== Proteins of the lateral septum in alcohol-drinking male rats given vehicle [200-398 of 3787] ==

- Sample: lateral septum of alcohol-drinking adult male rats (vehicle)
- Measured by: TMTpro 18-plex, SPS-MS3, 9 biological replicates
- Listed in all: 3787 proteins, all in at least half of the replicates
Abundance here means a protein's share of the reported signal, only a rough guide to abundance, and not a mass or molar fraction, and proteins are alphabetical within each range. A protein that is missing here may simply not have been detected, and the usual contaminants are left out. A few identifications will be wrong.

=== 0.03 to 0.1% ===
- Alpha-1-macroglobulin (A1m) [Q63041]
- Alanine--tRNA ligase, cytoplasmic (Aars1) [P50475]
- Active breakpoint cluster region-related protein (Abr) [A0A0G2JTR4]
- Acetyl-CoA acetyltransferase, mitochondrial (Acat1) [P17764]
- Long-chain-fatty-acid--CoA ligase ACSBG1 (Acsbg1) [Q924N5]
- Actin, aortic smooth muscle (Acta2) [P62738]
- Actin, cytoplasmic 1 (Actb) [P60711]
- Alpha-actinin-1 (Actn1) [Q9Z1P2]
- Actin-related protein 3 (Actr3) [Q4V7C7]
- Alpha-adducin (Add1) [Q63028]
- Beta-adducin (Add2) [Q05764]
- Afadin (Afdn) [O35889]
- Adenosylhomocysteinase (Ahcy) [P10760]
- S-adenosylhomocysteine hydrolase-like protein 1 (Ahcyl1) [B5DFN2]
- Adenylate kinase isoenzyme 1 (Ak1) [P39069]
- Aldo-keto reductase family 1 member B1 (Akr1b1) [P07943]
- Cytosolic 10-formyltetrahydrofolate dehydrogenase (Aldh1l1) [P28037]
- Methylmalonate-semialdehyde/malonate-semialdehyde dehydrogenase [acylating], mitochondrial (Aldh6a1) [Q02253]
- 4-trimethylaminobutyraldehyde dehydrogenase (Aldh9a1) [Q9JLJ3]
- AMP deaminase 2 (Ampd2) [Q02356]
- Annexin A5 (Anxa5) [P14668]
- AP-1 complex subunit beta-1 (Ap1b1) [P52303]
- AP-2 complex subunit sigma (Ap2s1) [P62744]
- Atlastin-1 (Atl1) [Q6PST4]
- Plasma membrane calcium-transporting ATPase 1 (Atp2b1) [P11505]
- V-type proton ATPase subunit E 1 (Atp6v1e1) [Q6PCU2]
- Brain acid soluble protein 1 (Basp1) [Q05175]
- Complement C3 (C3) [P01026]
- Carbonic anhydrase 2 (Ca2) [P27139]
- Calcium/calmodulin-dependent protein kinase type II subunit beta (Camk2b) [P08413]
- CaM kinase-like vesicle-associated protein (Camkv) [Q63092]
- Adenylyl cyclase-associated protein 2 (Cap2) [P52481]
- F-actin-capping protein subunit beta (Capzb) [Q5XI32]
- Peripheral plasma membrane protein CASK (Cask) [Q62915]
- Caskin-1 (Caskin1) [Q8VHK2]
- Carbonyl reductase [NADPH] 1 (Cbr1) [P47727]
- T-complex protein 1 subunit gamma (Cct3) [Q6P502]
- CD9 antigen (Cd9) [P40241]
- Serine/threonine-protein kinase MRCK beta (Cdc42bpb) [Q7TT49]
- CDGSH iron-sulfur domain-containing protein 1 (Cisd1) [B0K020]
- CAP-Gly domain-containing linker protein 2 (Clip2) [O55156]
- Clathrin light chain B (Cltb) [P08082]
- Coatomer subunit beta' (Copb2) [O35142]
- Coronin-1A (Coro1a) [Q91ZN1]
- Carnitine O-acetyltransferase (Crat) [Q704S8]
- Ketimine reductase mu-crystallin (Crym) [Q9QYU4]
- Catenin beta-1 (Ctnnb1) [Q9WU82]
- Src substrate cortactin (Cttn) [Q66HL2]
- Cullin-3 (Cul3) [B5DF89]
- Cullin-5 (Cul5) [Q9JJ31]
- Cytochrome c, somatic (Cycs) [P62898]
- Dynactin subunit 1 (Dctn1) [P28023]
- Dynactin subunit 2 (Dctn2) [Q6AYH5]
- N(G),N(G)-dimethylarginine dimethylaminohydrolase 1 (Ddah1) [O08557]
- DNA damage-binding protein 1 (Ddb1) [Q9ESW0]
- Disks large homolog 2 (Dlg2) [Q63622]
- Disks large homolog 4 (Dlg4) [P31016]
- DnaJ homolog subfamily A member 2 (Dnaja2) [O35824]
- Inactive dipeptidyl peptidase 10 (Dpp10) [Q6Q629]
- A-type potassium channel modulatory protein DPP6 (Dpp6) [P46101]
- Dihydropyrimidinase-related protein 4 (Dpysl4) [Q62951]
- Dihydropyrimidinase-related protein 5 (Dpysl5) [Q9JHU0]
- Destrin (Dstn) [Q7M0E3]
- Enoyl-CoA hydratase, mitochondrial (Echs1) [P14604]
- Eukaryotic translation initiation factor 3 subunit A (Eif3a) [Q1JU68]
- Eukaryotic initiation factor 4A-II (Eif4a2) [Q5RKI1]
- Gamma-enolase (Eno2) [P07323]
- Band 4.1-like protein 1 (Epb41l1) [Q9WTP0]
- Electron transfer flavoprotein subunit beta (Etfb) [Q68FU3]
- Exocyst complex component 8 (Exoc8) [O54924]
- Fumarate hydratase, mitochondrial (Fh) [P14408]
- Peptidyl-prolyl cis-trans isomerase FKBP4 (Fkbp4) [Q9QVC8]
- Glutamate decarboxylase 2 (Gad2) [Q05683]
- Rab GDP dissociation inhibitor beta (Gdi2) [P50399]
- Glyoxalase domain-containing protein 4 (Glod4) [Q5I0D1]
- Glutaminase kidney isoform, mitochondrial (Gls) [P13264]
- Glycerol-3-phosphate dehydrogenase [NAD(+)], cytoplasmic (Gpd1) [O35077]
- Glycerol-3-phosphate dehydrogenase, mitochondrial (Gpd2) [P35571]
- Gephyrin (Gphn) [Q03555]
- Glutamate receptor 2 (Gria2) [P19491]
- Metabotropic glutamate receptor 5 (Grm5) [P31424]
- Trifunctional enzyme subunit alpha, mitochondrial (Hadha) [Q64428]
- Vigilin (Hdlbp) [Q9Z1A6]
- Heterogeneous nuclear ribonucleoprotein M (Hnrnpm) [Q62826]
- Endoplasmin (Hsp90b1) [Q66HD0]
- Protein IMPACT (Impact) [Q5GFD9]
- Inositol 1,4,5-trisphosphate-gated calcium channel ITPR1 (Itpr1) [P29994]
- Intersectin-1 (Itsn1) [Q9WVE9]
- Isovaleryl-CoA dehydrogenase, mitochondrial (Ivd) [P12007]
- Kinesin-1 heavy chain (Kif5b) [Q2PQA9]
- Kinesin heavy chain isoform 5C (Kif5c) [P56536]
- Kinesin light chain 1 (Klc1) [P37285]
- Neural cell adhesion molecule L1 (L1cam) [Q05695]
- Laminin subunit beta-2 (Lamb2) [P15800]
- Mitochondrial proton/calcium exchanger protein (Letm1) [Q5XIN6]
- Leucine-rich glioma-inactivated protein 1 (Lgi1) [Q8K4Y5]
- Lamin-B1 (Lmnb1) [P70615]
- Limbic system-associated membrane protein (Lsamp) [Q62813]
- Leukotriene A-4 hydrolase (Lta4h) [P30349]
- MAP kinase-activating death domain protein (Madd) [O08873]
- Amine oxidase [flavin-containing] A (Maoa) [P21396]
- Microtubule-associated protein 4 (Map4) [Q5M7W5]
- Myristoylated alanine-rich C-kinase substrate (Marcks) [P30009]
- Myelin-oligodendrocyte glycoprotein (Mog) [Q63345]
- Unconventional myosin-XVIIIa (Myo18a) [D3ZFD0]
- Unconventional myosin-Id (Myo1d) [Q63357]
- Beta-soluble NSF attachment protein (Napb) [P85969]
- Protein NDRG2 (Ndrg2) [Q8VBU2]
- NADH dehydrogenase [ubiquinone] 1 alpha subcomplex subunit 10, mitochondrial (Ndufa10) [Q561S0]
- NADH dehydrogenase [ubiquinone] 1 alpha subcomplex subunit 9, mitochondrial (Ndufa9) [Q5BK63]
- NADH dehydrogenase [ubiquinone] iron-sulfur protein 2, mitochondrial (Ndufs2) [Q641Y2]
- Ephexin-1 (Ngef) [Q5BKC9]
- Neurolysin, mitochondrial (Nln) [P42676]
- Nitric oxide synthase 1 (Nos1) [P29476]
- Nucleophosmin (Npm1) [P13084]
- Neuroplastin (Nptn) [P97546]
- Nuclear migration protein nudC (Nudc) [Q63525]
- 2-oxoglutarate dehydrogenase complex component E1 (Ogdh) [Q5XI78]
- UDP-N-acetylglucosamine--peptide N-acetylglucosaminyltransferase 110 kDa subunit (Ogt) [P56558]
- Succinyl-CoA:3-ketoacid coenzyme A transferase 1, mitochondrial (Oxct1) [B2GV06]
- Oxidation resistance protein 1 (Oxr1) [Q4V8B0]
- ES1 protein homolog, mitochondrial (P56571)
- Phosphofurin acidic cluster sorting protein 1 (Pacs1) [O88588]
- Platelet-activating factor acetylhydrolase IB subunit alpha (Pafah1b1) [P63004]
- Paralemmin-1 (Palm) [Q920Q0]
- Pyruvate carboxylase, mitochondrial (Pc) [P52873]
- Protein-L-isoaspartate(D-aspartate) O-methyltransferase (Pcmt1) [P22062]
- cGMP-dependent 3',5'-cyclic phosphodiesterase (Pde2a) [Q01062]
- Pyruvate dehydrogenase E1 component subunit alpha, somatic form, mitochondrial (Pdha1) [P26284]
- Protein disulfide-isomerase A3 (Pdia3) [P11598]
- ATP-dependent 6-phosphofructokinase, muscle type (Pfkm) [P47858]
- Prohibitin 1 (Phb1) [P67779]
- Prohibitin-2 (Phb2) [Q5XIH7]
- Liprin-alpha-3 (Ppfia3) [Q91Z79]
- Peptidyl-prolyl cis-trans isomerase D (Ppid) [Q6DGG0]
- Protein phosphatase 1 regulatory subunit 12A (Ppp1r12a) [Q10728]
- Protein phosphatase 3 catalytic subunit alpha (Ppp3ca) [P63329]
- Serine/threonine-protein phosphatase 5 (Ppp5c) [P53042]
- Peroxiredoxin-1 (Prdx1) [Q63716]
- Peroxiredoxin-2 (Prdx2) [P35704]
- Thioredoxin-dependent peroxide reductase, mitochondrial (Prdx3) [Q9Z0V6]
- Peroxiredoxin-6 (Prdx6) [O35244]
- Protein kinase C gamma type (Prkcg) [P63319]
- Proteasome subunit alpha type-1 (Psma1) [P18420]
- 26S proteasome non-ATPase regulatory subunit 1 (Psmd1) [O88761]
- 26S proteasome non-ATPase regulatory subunit 2 (Psmd2) [Q4FZT9]
- Tyrosine-protein phosphatase non-receptor type 11 (Ptpn11) [P41499]
- Dihydropteridine reductase (Qdpr) [P11348]
- Ras-related protein Rab-14 (Rab14) [P61107]
- Ras-related protein Rab-2A (Rab2a) [P05712]
- Ras-related protein Rab-7a (Rab7a) [P09527]
- Small ribosomal subunit protein RACK1 (Rack1) [P63245]
- Rabphilin-3A (Rph3a) [P47709]
- Large ribosomal subunit protein uL4 (Rpl4) [P50878]
- Small ribosomal subunit protein eS19 (Rps19) [P17074]
- Small ribosomal subunit protein uS3 (Rps3) [P62909]
- Reticulon-1 (Rtn1) [Q64548]
- Reticulon-4 (Rtn4) [Q9JK11]
- Protein RUFY3 (Rufy3) [Q5FVJ0]
- Sterol carrier protein 2 (Scp2) [P11915]
- Succinate dehydrogenase [ubiquinone] flavoprotein subunit, mitochondrial (Sdha) [Q920L2]
- Neuronal-specific septin-3 (Septin3) [Q9WU34]
- NAD-dependent protein deacetylase sirtuin-2 (Sirt2) [Q5RJQ4]
- Solute carrier family 12 member 5 (Slc12a5) [Q63633]
- Excitatory amino acid transporter 1 (Slc1a3) [P24942]
- Mitochondrial 2-oxoglutarate/malate carrier protein (Slc25a11) [P97700]
- Electrogenic aspartate/glutamate antiporter SLC25A12, mitochondrial (Slc25a12) [F1LX07]
- Solute carrier family 25 member 3 (Slc25a3) [P16036]
- ADP/ATP translocase 1 (Slc25a4) [Q05962]
- Vesicular inhibitory amino acid transporter (Slc32a1) [O35458]
- Electrogenic sodium bicarbonate cotransporter 1 (Slc4a4) [Q9JI66]
- Sodium/calcium exchanger 1 (Slc8a1) [Q01728]
- Sodium/calcium exchanger 2 (Slc8a2) [P48768]
- Synaptosomal-associated protein 25 (Snap25) [P60881]
- Clathrin coat assembly protein AP180 (Snap91) [Q05140]
- Superoxide dismutase [Mn], mitochondrial (Sod2) [P07895]
- Hsc70-interacting protein (St13) [P50503]
- Syntaxin-1A (Stx1a) [P32851]
- Succinate--CoA ligase [ADP/GDP-forming] subunit alpha, mitochondrial (Suclg1) [P13086]
- Synaptic vesicle glycoprotein 2A (Sv2a) [Q02563]
- Synaptic vesicle glycoprotein 2B (Sv2b) [Q63564]
- Ras/Rap GTPase-activating protein SynGAP (Syngap1) [Q9QUH6]
- Transgelin (Tagln) [P31232]
- Transgelin-3 (Tagln3) [P37805]
- Tripeptidyl-peptidase 2 (Tpp2) [Q64560]
- Tubulin polymerization-promoting protein (Tppp) [D3ZQL7]
- Nucleoprotein TPR (Tpr) [F1MA98]
- Triple functional domain protein (Trio) [F1M0Z1]
- Tubulin beta-4B chain (Tubb4b) [Q6P9T8]
- E3 ubiquitin-protein ligase UBR4 (Ubr4) [Q2TL32]
- Protein unc-13 homolog A (Unc13a) [Q62768]
- Cytochrome b-c1 complex subunit 1, mitochondrial (Uqcrc1) [Q68FY0]
- Cytochrome b-c1 complex subunit 2, mitochondrial (Uqcrc2) [P32551]
- Deubiquitinating protein VCPIP1 (Vcpip1) [Q8CF97]
- Vimentin (Vim) [P31000]
- Xaa-Pro aminopeptidase 1 (Xpnpep1) [O54975]
- Exportin-1 (Xpo1) [Q80U96]
- Tyrosine--tRNA ligase, cytoplasmic (Yars1) [Q4KM49]
- 14-3-3 protein theta (Ywhaq) [P68255]